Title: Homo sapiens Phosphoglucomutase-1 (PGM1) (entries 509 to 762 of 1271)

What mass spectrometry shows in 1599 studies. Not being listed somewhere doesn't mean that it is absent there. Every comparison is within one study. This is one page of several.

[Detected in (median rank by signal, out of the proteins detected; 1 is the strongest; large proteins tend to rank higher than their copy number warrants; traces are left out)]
Calu-3 cells	no. 1000 of 7400 (2 studies, 840 to 1200)
MM6 cells	no. 920 of 5900 (1 study)
germinal vesicle oocytes	no. 920 of 6000 (1 study)
intestinal organoid monolayers (Homo sapiens with microbial community)	no. 950 of 6300 (1 study)
lung alveoli	no. 490 of 1700 (1 study)
dermal fibroblasts	no. 870 of 5300 (10 studies, middle half 640 to 980)
Purkinje cells	no. 700 of 3400 (1 study)
cytotrophoblast progenitor cells	no. 650 of 2900 (1 study)
midbrain organoids	no. 800 of 4400 (2 studies, 240 to 1300)
astrocytes (Homo sapiens with Human immunodeficiency virus 1 with Severe acute respiratory syndrome coronavirus 2)	no. 900 of 5600 (1 study)
head and neck squamous cell carcinoma tumor	no. 1200 of 9200 (1 study)
KARPAS-45 cells	no. 700 of 3400 (1 study)
thymus	no. 670 of 3100 (1 study)
U2OS cells	no. 860 of 5000 (19 studies, middle half 550 to 1100)
MRC-5 cells	no. 720 of 3500 (3 studies, 600 to 740)
sputum	no. 520 of 1800 (3 studies, 180 to 1100)
NCI-H1650 cells	no. 710 of 3300 (1 study)
surgical drain fluid	no. 510 of 1700 (1 study)
JJN-3 cells	no. 1100 of 8400 (1 study)
JHOC-5 cells	no. 1000 of 6900 (2 studies, 860 to 1200)
SCaBER cells	no. 900 of 5400 (1 study)
DU145 cells	no. 970 of 6200 (2 studies, 810 to 1100)
bronchoalveolar lavage fluid (Homo sapiens with Severe acute respiratory syndrome coronavirus 2)	no. 330 of 720 (1 study)
DLD-1 cells	no. 810 of 4200 (8 studies, middle half 670 to 960)
iPSC-derived midbrain dopaminergic neurons	no. 1000 of 6800 (2 studies, 590 to 1400)
SW1710 cells	no. 630 of 2500 (1 study)
HaCaT cells (Homo sapiens with Human alphaherpesvirus 1)	no. 950 of 5800 (1 study)
diffuse intrinsic pontine glioma cells	no. 640 of 2600 (1 study)
thrombus	no. 520 of 1800 (2 studies, 240 to 810)
choroid plexus organoids	no. 990 of 6300 (1 study)
OCI cells	no. 670 of 2900 (1 study)
chorionic villi	no. 420 of 1100 (2 studies, 240 to 610)
Expi293F cells	no. 730 of 3400 (1 study)
SK-MEL-2 cells	no. 1000 of 6600 (1 study)
HFF cells infected with parasites (Toxoplasma gondii with Homo sapiens)	no. 800 of 4000 (1 study)
Burkitt lymphoma tumor	no. 880 of 4900 (1 study)
B cells	no. 680 of 2900 (3 studies, 630 to 1200)
SNU-475 cells	no. 400 of 1000 (1 study)
TT cells	no. 1100 of 8100 (1 study)
iPSC-derived midbrain progenitor cells	no. 1000 of 6700 (1 study)
frontal lobe	no. 690 of 3000 (1 study)
CD34+ bone marrow cells	no. 820 of 4100 (1 study)
HFF-1 cells (Homo sapiens with Human betaherpesvirus 5)	no. 910 of 5100 (1 study)
organotypic epidermis	no. 1100 of 6700 (1 study)
Capan-2 cells	no. 630 of 2400 (3 studies, 550 to 860)
H1299 cells	no. 1100 of 7300 (3 studies, 770 to 1200)
transplanted colon organoids	no. 880 of 4700 (1 study)
gingival fibroblasts (Homo sapiens with Human alphaherpesvirus 1)	no. 930 of 5200 (1 study)
tear fluid and conjunctival cells	no. 430 of 1100 (1 study)
CD8+ T cell clones	no. 690 of 2800 (1 study)
T2 cells	no. 890 of 4700 (1 study)
Caki-2 cells	no. 740 of 3300 (1 study)
temporal artery	no. 840 of 4200 (1 study)
NCI-H929 cells	no. 1200 of 8500 (1 study)
Huh7 cells	no. 1100 of 7000 (12 studies, middle half 550 to 1700)
MOLM-13 cells	no. 1000 of 5800 (3 studies, 870 to 1300)
LX-2 cells	no. 1100 of 7300 (2 studies, 1100 to 1200)
breast lobules	no. 390 of 900 (1 study)
SQ20B cells	no. 750 of 3200 (1 study)
ACH-3P cells	no. 670 of 2600 (1 study)
induced regulatory T cells	no. 780 of 3500 (1 study)
SK-MEL-147 cells	no. 1200 of 8000 (1 study)
epidermal keratinocytes	no. 720 of 2900 (3 studies, 560 to 1700)
ML-2 cells	no. 1000 of 5800 (1 study)
BT-474 cells	no. 1000 of 5800 (4 studies, 310 to 2200)
conventional CD4+ T cells	no. 730 of 3000 (1 study)
SeAx cells	no. 790 of 3500 (1 study)
epidermis	no. 570 of 1800 (2 studies, 460 to 690)
foreskin fibroblasts	no. 740 of 3000 (3 studies, 500 to 1400)
HPAF-II cells	no. 700 of 2700 (3 studies, 600 to 1000)
LPS141 cells	no. 1100 of 6600 (1 study)
CCRF-CEM cells	no. 820 of 3600 (1 study)
chronic lymphocytic leukemia cells	no. 840 of 3800 (3 studies, 430 to 860)
cultured adipocytes	no. 1000 of 6000 (1 study)
metastatic tumor	no. 620 of 2100 (1 study)
HEK293 cells	no. 1000 of 5500 (52 studies, middle half 690 to 1300)
Flp-In 293 cells	no. 1200 of 7700 (1 study)
OV81.2 cells	no. 1200 of 7200 (1 study)
colorectal adenoma	no. 1000 of 5200 (2 studies, 920 to 1100)
BPH1 cells	no. 550 of 1600 (1 study)
neuroepithelial stem cells	no. 790 of 3200 (1 study)
neural progenitor cells	no. 1100 of 6500 (4 studies, 420 to 1900)
pheochromocytoma cells	no. 840 of 3600 (1 study)
OMM2.5 cells	no. 810 of 3400 (1 study)
ventricular zone	no. 710 of 2600 (1 study)
Huh-7 Lunet cells	no. 720 of 2700 (1 study)
SW480 cells	no. 1100 of 6700 (8 studies, middle half 1100 to 1500)
DAOY cells	no. 1100 of 5900 (2 studies, 600 to 1500)
D283 Med cells	no. 1400 of 9600 (1 study)
RPE1 cells	no. 770 of 3000 (5 studies, 560 to 1100)
mature scar	no. 530 of 1400 (1 study)
OCI-AML5 cells	no. 1100 of 5900 (1 study)
iPSC-derived cortical neurons	no. 1000 of 5500 (2 studies, 590 to 1500)
gastric tumor stroma	no. 550 of 1500 (1 study)
umbilical artery	no. 310 of 500 (1 study)
iPSC-derived dopaminergic neurons	no. 1300 of 8800 (1 study)
KM12 cells	no. 1000 of 5500 (2 studies, 230 to 1900)
JSQ-3 cells	no. 810 of 3300 (1 study)
BLM cells	no. 1200 of 7700 (1 study)
activated CD4+ T cells	no. 830 of 3400 (1 study)
CD8+ T cells	no. 690 of 2400 (4 studies, 600 to 870)
teratoma	no. 830 of 3400 (1 study)
astrocytes	no. 900 of 4000 (3 studies, 700 to 1100)
HPNE cells	no. 1000 of 4900 (1 study)
colorectal cancer organoids	no. 1100 of 6200 (3 studies, 560 to 1300)
sweat	no. 440 of 920 (2 studies, 430 to 440)
skin organoid epidermis	no. 1200 of 7100 (1 study)
bone marrow leukemic blasts	no. 670 of 2200 (1 study)
T24 cells	no. 1100 of 5700 (3 studies, 580 to 1200)
LGG275 astrocytoma cells	no. 1100 of 5300 (1 study)
oral squamous cell carcinoma	no. 980 of 4600 (1 study)
HPB-ALL cells	no. 830 of 3200 (1 study)
BJ-5ta cells	no. 1200 of 6400 (1 study)
IMR-32 cells	no. 820 of 3200 (1 study)
PEER cells	no. 850 of 3400 (1 study)
SCC61 cells	no. 850 of 3300 (1 study)
A673 cells	no. 1100 of 5900 (2 studies, 650 to 1600)
T cells	no. 910 of 3700 (7 studies, 560 to 1400)
limbal epithelial stem cells	no. 950 of 4100 (1 study)
pelvis bone marrow	no. 1100 of 5500 (1 study)
LUHMES cells	no. 1000 of 4700 (2 studies, 930 to 1100)
SGBS preadipocytes	no. 760 of 2600 (1 study)
differentiated neurons	no. 850 of 3200 (1 study)
glomeruli	no. 930 of 3800 (2 studies, 750 to 1100)
PLB-985 cells	no. 1200 of 5900 (1 study)
HFFF-TERT fibroblasts (Homo sapiens with human cytomegalovirus)	no. 1100 of 5800 (1 study)
umbilical cord blood	no. 710 of 2200 (1 study)
RKO cells	no. 1100 of 5200 (9 studies, middle half 860 to 1200)
embryonic stem cells	no. 1300 of 7200 (5 studies, 610 to 1500)
blood	no. 710 of 2200 (2 studies, 170 to 1200)
ileal surface epithelium	no. 490 of 1100 (1 study)
appendix	no. 680 of 2000 (1 study)
CHLA-266 cells	no. 800 of 2700 (1 study)
patient-derived tumoroids	no. 1200 of 6600 (1 study)
wound fluid	no. 420 of 750 (1 study)
RD cells (Homo sapiens with Enterovirus A71)	no. 780 of 2600 (1 study)
Hs 766T cells	no. 750 of 2400 (2 studies, 730 to 770)
P12-ICHIKAWA cells	no. 880 of 3300 (1 study)
SaOS-2 cells	no. 1100 of 5400 (2 studies, 150 to 2100)
DKFZ-BT40 cells	no. 1200 of 5600 (1 study)
iPSC-derived astrocytes	no. 1300 of 6800 (4 studies, 1100 to 1800)
peripheral blood AML blasts	no. 1200 of 5500 (1 study)
induced pluripotent stem cells	no. 1300 of 7200 (19 studies, middle half 1100 to 1600)
intestine	no. 760 of 2400 (2 studies, 690 to 820)
OVCAR-8 cells	no. 1200 of 6000 (3 studies, 830 to 1800)
colon organoids	no. 900 of 3300 (3 studies, 810 to 1100)
pancreatic ductal adenocarcinoma cells	no. 590 of 1400 (1 study)
Ramos cells	no. 1000 of 4500 (5 studies, 740 to 2000)
esophagus	no. 820 of 2800 (6 studies, 420 to 1000)
SU-DIPGXIII cells	no. 800 of 2600 (1 study)
iPSC-derived podocytes	no. 920 of 3400 (1 study)
bone marrow	no. 980 of 3800 (2 studies, 710 to 1200)
MO3.13 cells	no. 680 of 1800 (4 studies, 84 to 1000)
HT-29 cells	no. 1400 of 7500 (5 studies, 1100 to 1800)
LNCaP cells	no. 1100 of 5000 (8 studies, middle half 850 to 1400)
naive B cells	no. 920 of 3300 (2 studies, 710 to 1100)
liver endothelial cells	no. 1500 of 8400 (1 study)
adipose-derived stem cells	no. 890 of 3100 (1 study)
SK-N-SH cells (Homo sapiens with West Nile virus)	no. 910 of 3200 (1 study)
Hep3B2.1-7 cells	no. 1300 of 6600 (1 study)
colon cancer cells	no. 1300 of 6100 (1 study)
SU.86.86 cells	no. 1400 of 7900 (1 study)
LP-1 cells	no. 1500 of 8100 (1 study)
macrophages	no. 980 of 3600 (2 studies, 880 to 1100)
AC16 cells	no. 1300 of 6500 (2 studies, 1100 to 1600)
prostate cancer cells	no. 1500 of 8400 (2 studies, 1300 to 1700)
regulatory T cells	no. 910 of 3100 (1 study)
Caco-2 cells (Homo sapiens with Severe acute respiratory syndrome coronavirus 2)	no. 1200 of 5100 (4 studies, 390 to 1500)
PL-21 cells	no. 1200 of 5700 (1 study)
neurons	no. 1200 of 5800 (1 study)
liver sinusoidal endothelial cells	no. 1400 of 6800 (1 study)
SW620 cells	no. 1300 of 6500 (5 studies, 700 to 2600)
SK-N-SH cells (Homo sapiens with Japanese encephalitis virus)	no. 930 of 3200 (1 study)
H9 embryonic stem cells	no. 1100 of 4600 (1 study)
RPMI-8226 cells	no. 1300 of 6200 (2 studies)
epidermis of skin equivalent	no. 1000 of 3700 (1 study)
IMR-90 cells	no. 1400 of 7500 (1 study)
iPS cells	no. 1000 of 3800 (4 studies, 680 to 1900)
HEL cells	no. 1200 of 5500 (1 study)
proximal tubular epithelial cells	no. 1300 of 6400 (1 study)
prostate tumor orthograft (Homo sapiens with Mus musculus)	no. 920 of 3000 (1 study)
SEM cells	no. 1500 of 8100 (1 study)
OVCAR-3 cells	no. 1500 of 7300 (3 studies, 1200 to 3100)
stem cell-derived islets	no. 1200 of 4700 (1 study)
ALL-SIL cells	no. 980 of 3300 (1 study)
T-REx-293 cells	no. 1400 of 7100 (2 studies, 1200 to 1700)
trigeminal ganglion	no. 820 of 2300 (1 study)
ChiPS4 cells	no. 1100 of 3900 (1 study)
blood outgrowth endothelial cells	no. 1600 of 8300 (1 study)
monocyte-derived dendritic cells	no. 800 of 2100 (1 study)
A2780 cells	no. 1400 of 6100 (4 studies, 1100 to 2100)
air-liquid interface bronchial epithelial cultures (Homo sapiens with Rhinovirus C)	no. 760 of 1900 (1 study)
VL-17A cells	no. 1400 of 6100 (1 study)
MIA PaCa-2 cells	no. 1200 of 5200 (12 studies, middle half 1000 to 1800)
induced neurons	no. 1300 of 5900 (5 studies, 600 to 1900)
NUGC cells	no. 830 of 2200 (1 study)
RD cells	no. 1500 of 7700 (2 studies, 1400 to 1600)
92-1 cells	no. 950 of 2900 (1 study)
H1975 cells	no. 960 of 3000 (1 study)
HFF-1 cells	no. 1200 of 4700 (4 studies, 920 to 1900)
SUIT-2 cells	no. 840 of 2300 (2 studies, 730 to 950)
Flp-In T-REx 293 cells	no. 1600 of 8300 (1 study)
uterosacral ligament	no. 520 of 870 (1 study)
BEAS-2B cells	no. 1300 of 5100 (2 studies, 1100 to 1500)
LNCaP-abl cells	no. 770 of 1900 (1 study)
CD4+ CAR-T cells	no. 1300 of 5100 (1 study)
SW48 cells	no. 1000 of 3400 (1 study)
iPSC-derived neurons	no. 1500 of 6800 (6 studies, 810 to 2500)
OPM-2 cells	no. 1600 of 8100 (1 study)
WPMY-1 cells	no. 990 of 3100 (1 study)
CD8+ CAR-T cells	no. 1400 of 6400 (1 study)
trophectoderm-like cells	no. 1700 of 8600 (1 study)
A549-ACE2 cells (Homo sapiens with Severe acute respiratory syndrome-related coronavirus)	no. 1400 of 5700 (1 study)
SK-HEP-1 cells	no. 1100 of 3600 (1 study)
gastric tumor tissue immune cells	no. 730 of 1600 (1 study)
SK-N-SH cells	no. 1000 of 3300 (1 study)
blood serum	no. 660 of 1300 (1 study)
gingiva	no. 700 of 1400 (1 study)
duodenum	no. 680 of 1300 (2 studies, 670 to 680)
neural stem cell spheroids	no. 970 of 2600 (1 study)
HAP1 cells	no. 1600 of 7000 (12 studies, middle half 1100 to 1800)
SIG-M5 cells	no. 1400 of 5800 (1 study)
embryo	no. 660 of 1200 (1 study)
gingival crevicular fluid	no. 570 of 880 (1 study)
brain organoids (Homo sapiens with Oropouche virus)	no. 1400 of 5200 (1 study)
blood plasma	no. 640 of 1100 (2 studies)
HGEK-16 gingival keratinocytes (Homo sapiens with Aggregatibacter aphrophilus with Aggregatibacter actinomycetemcomitans)	no. 1100 of 3300 (1 study)
1BR3-hTERT cells	no. 1700 of 7400 (1 study)
EA.hy926 cells	no. 1700 of 7900 (2 studies, 1400 to 2100)
keratinocytes	no. 1200 of 4100 (6 studies, 320 to 1500)
LS180 cells	no. 2000 of 11000 (1 study)
SUP-T1 cells	no. 1000 of 2700 (2 studies, 960 to 1100)
microglia	no. 1700 of 7200 (1 study)
OCI-AML3 cells	no. 1300 of 4300 (3 studies, 1200 to 1400)
HaCaT cells	no. 1200 of 3900 (7 studies, 940 to 1600)
WaGa cells (Homo sapiens with Merkel cell polyomavirus)	no. 1300 of 4200 (1 study)
HT-1080 cells	no. 1400 of 5000 (5 studies, 680 to 2300)
brain microvascular endothelial cells	no. 1400 of 4900 (5 studies, 890 to 2500)
tonsil	no. 1200 of 3600 (2 studies, 830 to 1600)
SET-2 cells	no. 1500 of 5900 (1 study)
143B cells	no. 1300 of 4500 (1 study)
fibroblasts (Homo sapiens with Human betaherpesvirus 5)	no. 1700 of 6900 (1 study)
cerebrospinal fluid	no. 680 of 1100 (4 studies, 500 to 1100)
temporal cortex	no. 1400 of 4800 (2 studies, 1300 to 1500)
HL-60 cells	no. 1400 of 4600 (6 studies, 810 to 1800)
alveolar type 2 epithelial cells	no. 1000 of 2600 (1 study)
NBL-S cells	no. 1300 of 3900 (1 study)
JeKo-1 cells	no. 1500 of 5500 (1 study)
C3A cells	no. 1200 of 3400 (1 study)
MAST109 cells	no. 1900 of 8700 (1 study)
HGEK-16 gingival keratinocytes (Homo sapiens with Aggregatibacter aphrophilus)	no. 1200 of 3300 (1 study)
monocyte-derived macrophages	no. 1400 of 4300 (7 studies, 580 to 1700)
NIH:OVCAR-3 cells	no. 1500 of 4900 (1 study)
KG-1 cells	no. 1600 of 6000 (1 study)